**Homo sapiens ISL2, Insulin gene enhancer protein ISL-2 [Q96A47]**

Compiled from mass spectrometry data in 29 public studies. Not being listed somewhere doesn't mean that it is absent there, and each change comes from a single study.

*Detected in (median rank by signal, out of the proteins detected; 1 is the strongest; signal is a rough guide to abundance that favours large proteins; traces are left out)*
* D283 Med cells: no. 2900 of 9600 (1 study)
* cancer cell lines: no. 3400 of 7300 (1 study)
* MEG-01 cells: no. 3600 of 7400 (1 study)
* Flp-In T-REx 293 cells: no. 4300 of 8300 (1 study)
* SK-N-BE(2) cells: no. 4400 of 7600 (1 study)
* HEK293 cells: no. 4900 of 8900 (6 studies, 4300 to 6000)
* HEK293T cells: no. 4900 of 8000 (4 studies, 3900 to 5400)
* SH-SY5Y cells: no. 5300 of 9200 (2 studies, 5100 to 5600)
* KCNR cells: no. 5400 of 8700 (1 study)
* MAST109 cells: no. 5400 of 8700 (1 study)
* Mast97 cells: no. 5600 of 8700 (1 study)
* HCT116 cells: no. 7200 of 11000 (1 study)

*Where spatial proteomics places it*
* nucleus: NCI-H727 cells, HEK293 cells, iNeurons
* nucleus/chromatin: U2OS cells

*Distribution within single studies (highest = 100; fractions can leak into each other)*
* HPB-ALL cells 100, MOLT-3 cells 83, PF-382 cells 76, TANOUE cells 68, down to DND-41 cells 12

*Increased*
* doxycycline-induced SPG7 E409Q vs uninduced (DMSO) [human HEK cells with inducible His-tagged SPG7]: 1.6x (n=5)
* MG132 vs DMSO in cysteine-free medium [human HEK293T cells]: 1.8x (n=4)
* MLN4924 vs DMSO in cysteine-free medium [human HEK293T cells]: 1.7x (n=4)
* day 7 of neuronal differentiation vs undifferentiated iPSCs [human KOLF2.1J iPSCs differentiated into neurons in culture]: 3.4x (n=5)
* day 10 of neuronal differentiation vs undifferentiated iPSCs [human KOLF2.1J iPSCs differentiated into neurons in culture]: 3.7x (n=5)
* day 14 of neuronal differentiation vs undifferentiated iPSCs [human KOLF2.1J iPSCs differentiated into neurons in culture]: 3.4x (n=5)
* day 21 of neuronal differentiation vs undifferentiated iPSCs [human KOLF2.1J iPSCs differentiated into neurons in culture]: 2.9x (n=5)
* day 28 of neuronal differentiation vs undifferentiated iPSCs [human KOLF2.1J iPSCs differentiated into neurons in culture]: 3.2x (n=5)

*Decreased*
* AOX expression in COX6B1 knockout vs COX6B1 knockout [human HEK293 cells]: 1.8x (n=3)
* ATP5F1B knockout vs wild type [human HEK293 cells]: 1.6x (n=3)
* chronic heat stress 39 °C for 4 days vs 37 °C, wild type [human HEK293T cells]: 1.6x (n=3)
* chronic heat stress 39 °C for 4 days vs 37 °C, Hsp90β knockout [human HEK293T cells]: 1.5x (n=3)
* ATG12 knockout vs wild type [human H9 embryonic stem cell-derived induced neurons at day 20 of differentiation]: 1.6x (n=4)
* ALKAL2 with lorlatinib vs ALKAL2 alone, 24 h [human NB1 neuroblastoma cells]: 1.4x (n=2)

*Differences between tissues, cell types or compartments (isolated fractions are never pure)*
* nuclear fraction vs cytoplasmic fraction [Homo sapiens HEK293F cells]: quantified only in nucleus input (n=4)

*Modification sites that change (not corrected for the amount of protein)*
* K201 acetylation (Q96A47): MS-275 (3 µM, 24 h) vs untreated [human HAP1 cells]: 2.9x higher (n=3)
* S157 phosphorylation (Q96A47): activation for 15 min vs unstimulated [human Jurkat T cells]: 1.6x lower (n=3)
* S157 phosphorylation (Q96A47): activation for 6 h vs unstimulated [human Jurkat T cells]: 1.5x lower (n=3)
* S157 phosphorylation (Q96A47): activation for 18 h vs unstimulated [human Jurkat T cells]: 1.8x lower (n=3)
* S279 phosphorylation (Q96A47): 10% serum (10 min) vs untreated [human BT-474 cells]: 3.7x lower (n=4)